Os12g0428600 (HECT-type E3 ubiquitin transferase) in Oryza sativa

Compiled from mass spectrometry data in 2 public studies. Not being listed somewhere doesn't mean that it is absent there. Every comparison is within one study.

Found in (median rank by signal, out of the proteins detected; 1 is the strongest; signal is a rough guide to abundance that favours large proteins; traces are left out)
• seedling [rank 2300 of 4200 (1 study)]
• shoot (Oryza sativa with Rhizoctonia solani) [rank 2600 of 4300 (1 study)]
• shoot [rank 2700 of 4300 (1 study)]